Deinococcus radiodurans ddrB (Single-stranded DNA-binding protein DdrB)

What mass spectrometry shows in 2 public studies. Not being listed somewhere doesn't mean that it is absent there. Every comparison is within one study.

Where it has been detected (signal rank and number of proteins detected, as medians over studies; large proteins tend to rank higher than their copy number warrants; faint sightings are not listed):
cultured cells [no. 790 of 1500 (2 studies, 770 to 810)]

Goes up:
Deinococcus radiodurans R1 cultures grown to exponential phase; 10 kGy ionizing radiation vs unirradiated, 1 h recovery: 4.9× (n=3)
Deinococcus radiodurans R1 cultures grown to exponential phase; 10 kGy ionizing radiation vs unirradiated, 2 h recovery: 13× (n=3)
Deinococcus radiodurans R1 cultures grown to exponential phase; 10 kGy ionizing radiation vs unirradiated, 4 h recovery: 10× (n=3)